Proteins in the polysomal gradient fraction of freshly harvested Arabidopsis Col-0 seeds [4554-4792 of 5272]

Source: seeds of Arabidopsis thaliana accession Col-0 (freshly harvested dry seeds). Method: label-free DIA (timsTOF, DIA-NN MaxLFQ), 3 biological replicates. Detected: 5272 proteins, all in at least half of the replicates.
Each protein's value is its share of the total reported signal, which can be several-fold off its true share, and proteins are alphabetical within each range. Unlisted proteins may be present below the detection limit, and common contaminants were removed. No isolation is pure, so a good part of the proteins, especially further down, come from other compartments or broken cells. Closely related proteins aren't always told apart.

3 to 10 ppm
gene,description,annotated in
ADT1,"Arogenate dehydratase/prephenate dehydratase 1, chloroplastic",plastid and chloroplast
AHK3,Histidine kinase 3,cell membrane and endoplasmic reticulum
ALG12,"Dol-P-Man:Man(7)GlcNAc(2)-PP-Dol alpha-1,6-mannosyltransferase",endoplasmic reticulum
ALIS2,Putative ALA-interacting subunit 2,membrane
AMY3,"Alpha-amylase 3, chloroplastic",plastid and chloroplast
AP3M,AP-3 complex subunit mu,cytoplasm and Golgi
APG3,"Peptide chain release factor APG3, chloroplastic",plastid and chloroplast
APUM23,Pumilio homolog 23,nucleus and nucleolus
ARID6,AT-rich interactive domain-containing protein 6,nucleus
ARP3,Actin-related protein 3,cytoplasm and cytoskeleton
At1g01730,T1N6.14 protein,
At1g05840,Eukaryotic aspartyl protease family protein,
At1g05910,ATPase family AAA domain-containing protein At1g05910,
At1g06720,P-loop containing nucleoside triphosphate hydrolases superfamily protein,
At1g08530,Chitinase-like protein,
At1g11050,Probable receptor-like protein kinase At1g11050,membrane
At1g11200,Organic solute transporter ostalpha protein (DUF300),
At1g11480,At1g11480/T23J18_15,
At1g17940,At1g17940,
At1g20540,Transducin/WD40 repeat-like superfamily protein,
At1g20670,At1g20670,
At1g30680,"Twinkle homolog protein, chloroplastic/mitochondrial",plastid and chloroplast
At1g31310,Hydroxyproline-rich glycoprotein family protein,
At1g33590,Leucine-rich repeat (LRR) family protein,
At1g43190,Polypyrimidine tract-binding protein homolog 3,nucleus
At1g60080,Ribosomal RNA-processing protein 43,
At1g65010,"Putative WEB family protein At1g65010, chloroplastic",plastid and chloroplast
At1g65030,At1g65030,
At2g25620,Probable protein phosphatase 2C 22,
At2g25670,Expressed protein,
At2g26230,Uricase,peroxisome
At2g37690,phosphoribosylaminoimidazole carboxylase,
At2g43240,CMP-sialic acid transporter 2,Golgi
At3g01800,"Ribosome-recycling factor, chloroplastic",
At3g05675,BTB/POZ domain-containing protein At3g05675,
At3g07810,RNA-binding (RRM/RBD/RNP motifs) family protein,
At3g09760,At3g09760/F8A24.19,
At3g12350,F-box protein At3g12350,
At3g13160,Small ribosomal subunit protein mS79 (rPPR3b),mitochondrion
At3g13990,AT3g13990/MDC16_11,
At3g14075,AT3g14070/MAG2_2,
At3g15160,AP-5 complex subunit zeta-1,
At3g18790,AT3G18790 protein,
At3g22520,Spindle assembly abnormal protein,
At3g23600,AT3g23600/MDB19_9,
At3g25150,Nuclear transport factor 2 (NTF2) family protein with RNA binding (RRM-RBD-RNP motifs) domain-containing protein,
At3g26140,Cellulase (Glycosyl hydrolase family 5) protein,
At3g44820,BTB/POZ domain-containing protein At3g44820,
At3g45620,Transducin/WD40 repeat-like superfamily protein,
At3g52920,Transcriptional activator (DUF662),
At3g58640,non-specific serine/threonine protein kinase,
At3g59650,Large ribosomal subunit protein mL43,
At4g04940,Putative WD-repeat membrane protein,
At4g11790,AT4g11790/T5C23_220,
At4g17270,Putative MO25-like protein At4g17270,
At4g22000,At4g22000,
At4g24160,1-acylglycerol-3-phosphate O-acyltransferase,cytoplasm
At4g24290,MACPF domain-containing protein At4g24290,
At4g32610,Copper ion binding protein,
At4g36680,Small ribosomal subunit protein mL103 (rPPR7),mitochondrion
At5g03905,"Iron-sulfur assembly protein IscA-like 2, mitochondrial",mitochondrion
At5g16950,AT5g16950/F2K13_100,
At5g19370,"Rhodanese-like/PpiC domain-containing protein 12, chloroplastic",plastid and chloroplast
At5g20060,Alpha/beta-Hydrolases superfamily protein,
At5g20600,AT5g20600/F7C8_190,
At5g24010,Probable receptor-like protein kinase At5g24010,membrane
At5g24165,At5g24165,
At5g27450,Mevalonate kinase,cytoplasm
At5g27830,Folate receptor family protein,
At5g44410,Berberine bridge enzyme-like 27,secreted and cell wall
At5g45170,At5g45170,
At5g49220,Uncharacterized protein At5g49220,
At5g50840,Alpha-taxilin-like protein,
At5g53180,Polypyrimidine tract-binding protein homolog 2,nucleus
At5g59700,Probable receptor-like protein kinase At5g59700,cell membrane
At5g65687,Probable sphingolipid transporter spinster homolog 1,late endosome membrane and lysosome
At5g66590,"CAP (Cysteine-rich secretory proteins, Antigen 5, and Pathogenesis-related 1 protein) superfamily protein",
AVT1A,Amino acid transporter AVT1A,membrane
B'BETA,Serine/threonine protein phosphatase 2A 57 kDa regulatory subunit B' beta isoform,nucleus and cytoplasm
BAG1,"BAG family molecular chaperone regulator 8, chloroplastic",plastid and chloroplast
BCAT5/BCAT3,"Branched-chain-amino-acid aminotransferase 5, chloroplastic",plastid and chloroplast
BCAT6,Branched-chain-amino-acid aminotransferase 6,cytoplasm
BGAL5,Beta-galactosidase 5,secreted and extracellular space
BGAL9,Beta-galactosidase 9,secreted and extracellular space
BRI1,Protein BRASSINOSTEROID INSENSITIVE 1,cell membrane and endosome membrane
BSK7,Serine/threonine-protein kinase BSK7,cell membrane
BUP,AT5g04480/T32M21_80,
CALS1/CALS2,Callose synthase 1,cell membrane
CBP60B,Calmodulin-binding protein 60 B,nucleus
CBP60C,Calmodulin-binding protein 60 C,nucleus
CBSDUFCH1,"Putative DUF21 domain-containing protein At3g13070, chloroplastic",plastid and chloroplast
CCB2,"Protein COFACTOR ASSEMBLY OF COMPLEX C SUBUNIT B CCB2, chloroplastic",plastid and chloroplast
CCME,"Cytochrome c-type biogenesis protein CcmE homolog, mitochondrial",mitochondrion
CEP1,KDEL-tailed cysteine endopeptidase CEP1,endoplasmic reticulum and vacuole
CER26,Protein ECERIFERUM 26,cytoplasm and cytosol
CHI3,Probable chalcone--flavanone isomerase 3,
CHL,Chloroplastic lipocalin,plastid and chloroplast
CHS,Chalcone synthase,
CID3,Polyadenylate-binding protein-interacting protein 3,
CLASP,CLIP-associated protein,cytoplasm and cytoskeleton
CLPX3,"CLP protease regulatory subunit CLPX3, mitochondrial",mitochondrion
CML13,Probable calcium-binding protein CML13,
COR47,Dehydrin COR47,
COX11,"Cytochrome c oxidase assembly protein COX11, mitochondrial",mitochondrion
CRTISO,"Prolycopene isomerase, chloroplastic",plastid and chloroplast
CSD2,"Superoxide dismutase [Cu-Zn] 2, chloroplastic",plastid and chloroplast
CTEXP,Kinase family with ARM repeat domain-containing protein,
CTF2B,FAD/NAD(P)-binding oxidoreductase family protein,
CURT1D,"Protein CURVATURE THYLAKOID 1D, chloroplastic",plastid and chloroplast
CXE18,Probable carboxylesterase 18,
CYP721A1,"Cytochrome P450, family 721, subfamily A, polypeptide 1",
CYP81D5,"Cytochrome P450, family 81, subfamily D, polypeptide 5",
CYS5,Cysteine proteinase inhibitor 5,secreted
DCI1,"Delta(3,5)-Delta(2,4)-dienoyl-CoA isomerase, peroxisomal",peroxisome
DDB2,Protein DAMAGED DNA-BINDING 2,nucleus
DLDG1,"Protein DAY-LENGTH-DEPENDENT DELAYED-GREENING 1, chloroplastic",plastid and chloroplast
ECA2,"Calcium-transporting ATPase 2, endoplasmic reticulum-type",membrane
EIF3B-2,Eukaryotic translation initiation factor 3 subunit B,
EIF4E1,Eukaryotic translation initiation factor 4E-1,nucleus and cytoplasm
EMB2247,"Valine--tRNA ligase, chloroplastic/mitochondrial 2",plastid and chloroplast
EXPRS,carnosine N-methyltransferase,
F15N18_190,At5g11600,
F18B3.70,Esterase/lipase/thioesterase family protein,
F18P9_110,AT3g42950/F18P9_110,
F1P2.140,Alpha/beta-Hydrolases superfamily protein,
F24K9.9,At3g11420,
F3C22_60,At3g52660,
FH13,Formin-like protein 13,
FHY1,"Flavin mononucleotide hydrolase 1, chloroplatic",plastid and chloroplast
FIE,Polycomb group protein FERTILIZATION-INDEPENDENT ENDOSPERM,nucleus
FIPS5,FIP1[V]-like protein,nucleus
GBPL1,Guanylate-binding family protein,
GHS1,Ribosomal protein S21 family protein,
GPX5,Probable glutathione peroxidase 5,cell membrane
GRXS12,"Monothiol glutaredoxin-S12, chloroplastic",plastid and chloroplast
GRXS15,"Monothiol glutaredoxin-S15, mitochondrial",mitochondrion
HCS1,"Biotin--protein ligase 1, chloroplastic",plastid and chloroplast
HVA22I,HVA22-like protein i,
INT2,Probable inositol transporter 2,cell membrane
INVE,"Alkaline/neutral invertase E, chloroplastic",plastid and chloroplast
IYO,Transcriptional elongation regulator MINIYO,cytoplasm and nucleus
JAL35,Jacalin-related lectin 35,
KCS9,3-ketoacyl-CoA synthase 9,endoplasmic reticulum
KIPK1/KIPK2,Serine/threonine-protein kinase KIPK1,cytoplasm and nucleus
LECRK71,L-type lectin-domain containing receptor kinase VII.1,cell membrane
LPR1,Multicopper oxidase LPR1,endoplasmic reticulum
MAC9.6,Stress up-regulated Nod 19 protein,
MADA4,At2g30530/T6B20.12,
MBD2,Methyl-CpG-binding domain-containing protein 2,nucleus
MCA2,Protein MID1-COMPLEMENTING ACTIVITY 2,cell membrane
MCA23.17,C2HC zinc finger plants domain-containing protein,
MCO15.16,At5g55210,
MEBL,Membrane protein of ER body-like protein,endoplasmic reticulum
MED12,Mediator of RNA polymerase II transcription subunit 12,nucleus
MED23,Mediator of RNA polymerase II transcription subunit 23,nucleus
MED27,Mediator of RNA polymerase II transcription subunit 27,nucleus
MIJ24.9,Large ribosomal subunit protein mL53,
MJG14.18,Protein prenylyltransferase superfamily protein,
MMI9.4,"Embryo-specific protein 3, (ATS3)",
MPK4,Mitogen-activated protein kinase 4,cytoplasm and nucleus
MQL5.26,Sphingomyelin phosphodiesterase,
MTM1,Phosphatidylinositol-3-phosphatase myotubularin-1,cytoplasm and endosome membrane
MYH9.10,non-specific serine/threonine protein kinase,
NAC60,NAC domain-containing protein 60,membrane and nucleus
NADP-ME2,NADP-dependent malic enzyme 2,cytoplasm
NEDD1,Protein NEDD1,nucleus and chromosome
NFYB1,Nuclear transcription factor Y subunit B-1,nucleus
NIFS1,"Cysteine desulfurase, mitochondrial",mitochondrion
NLP8,Protein NLP8,nucleus
NRPB11,"DNA-directed RNA polymerases II, IV and V subunit 11",nucleus
NTP6,PAP/OAS1 substrate-binding domain superfamily,
NUG2,Nuclear/nucleolar GTPase 2,nucleus and nucleolus
NUP43,Nuclear pore complex protein NUP43,nucleus and nuclear pore complex
OBE4,Protein OBERON 4,nucleus
P4H12,Probable prolyl 4-hydroxylase 12,endoplasmic reticulum
PCMP-H66,"Pentatricopeptide repeat-containing protein At2g15690, mitochondrial",mitochondrion
PDF1B,"Peptide deformylase 1B, chloroplastic/mitochondrial",plastid and chloroplast
PDK,"[Pyruvate dehydrogenase (acetyl-transferring)] kinase, mitochondrial",mitochondrion
PDL2,"Pterin-4-alpha-carbinolamine dehydratase 2, mitochondrial",mitochondrion
PEX1,Peroxisomal ATPase PEX1,cytoplasm and cytosol
PHOX3,Protein PHOX3,
PI4KB1,Phosphatidylinositol 4-kinase beta 1,cell membrane and Golgi
PIC30,At2g39210/T16B24.15,
PIP5K8,Phosphatidylinositol 4-phosphate 5-kinase 8,
PNG1,Peptide-N(4)-(N-acetyl-beta-glucosaminyl)asparagine amidase,cytoplasm
PNP2,"Polyribonucleotide nucleotidyltransferase 2, mitochondrial",mitochondrion
PRMT16,Protein arginine N-methyltransferase 1.6,
PSBQ2,"Oxygen-evolving enhancer protein 3-2, chloroplastic",plastid and chloroplast
PUMP3,Mitochondrial uncoupling protein 3,mitochondrion
PVA41,Vesicle-associated protein 4-1,
QQT1,GPN-loop GTPase QQT1,cytoplasm and nucleus
RAD23B,Ubiquitin receptor RAD23b,nucleus and cytoplasm
RBCS-2B/RBCS-3B,"Ribulose bisphosphate carboxylase small subunit 2B, chloroplastic",plastid and chloroplast
RD21C,Probable cysteine protease RD21C,
REM19,B3 domain-containing protein REM19,nucleus
RH24,DEAD-box ATP-dependent RNA helicase 24,
RH28,DEAD-box ATP-dependent RNA helicase 28,
RH7,DEAD-box ATP-dependent RNA helicase 7,nucleus
RRP42,Ribosomal RNA-processing protein 42,
RRP44A,Exosome complex exonuclease RRP44 homolog A,nucleus
RRP6L3,Protein RRP6-like 3,cytoplasm and cytosol
SAE1B-1/SAE1B-2,SUMO-activating enzyme subunit 1B-1,nucleus
SCC2,Sister chromatid cohesion protein SCC2,nucleus and chromosome
SCC3,Sister-chromatid cohesion protein 3,nucleus and chromosome
SCL14,Scarecrow-like protein 14,nucleus
SCYL2A,SCY1-like protein 2 A,Golgi and prevacuolar compartment membrane
SDR2b,Short-chain dehydrogenase/reductase 2b,
SEU,Transcriptional corepressor SEUSS,nucleus and nucleoplasm
SGPP,Haloacid dehalogenase-like hydrolase domain-containing protein Sgpp,
SHBY,"Vacuolar protein sorting-associated protein, putative (DUF1162)",
SHH2,Protein SAWADEE HOMEODOMAIN HOMOLOG 2,nucleus
SHL,Chromatin remodeling protein SHL,nucleus
SMG7,Nonsense-mediated mRNA decay factor SMG7,cytoplasm and p-body
SQD2,Sulfoquinovosyl transferase SQD2,plastid and chloroplast
SRF6,Protein STRUBBELIG-RECEPTOR FAMILY 6,membrane
SULTR3;1,Sulfate transporter 3.1,membrane
SWI3A,SWI/SNF complex subunit SWI3A,nucleus
SWI3D,SWI/SNF complex subunit SWI3D,nucleus
SWIB2,Expressed protein,
SYCO,"Cysteine--tRNA ligase, chloroplastic/mitochondrial",plastid and chloroplast
SYP41,Tlg2p-like protein a,Golgi
SYT4,Synaptotagmin-4,membrane
T21F11.5,Small ribosomal subunit protein uS15c,
TGD5,"Protein TRIGALACTOSYLDIACYLGLYCEROL 5, chloroplastic",plastid and chloroplast
THA1,Low-specificity L-threonine aldolase 1,
TIG,"Trigger factor-like protein TIG, Chloroplastic",plastid and chloroplast
TIM44-2,Mitochondrial import inner membrane translocase subunit TIM44-2,mitochondrion
TPL,Protein TOPLESS,nucleus
TPR10,Ankyrin repeat family protein,
TRM7B,Putative rRNA methyltransferase,
TRXM2,"Thioredoxin M2, chloroplastic",plastid and chloroplast
U2AF65B,Splicing factor U2af large subunit B,nucleus
UGT72E1,UDP-glycosyltransferase 72E1,nucleus
VPS20.1,Vacuolar protein sorting-associated protein 20 homolog 1,endosome
VPS36,Vacuolar protein sorting-associated protein 36,endosome
VSP3,Acid phosphatase-like protein,
WNK6,Probable serine/threonine-protein kinase WNK6,
XI-K,Myosin-17,cytoplasm
YCF37,At2g23670/F26B6.32,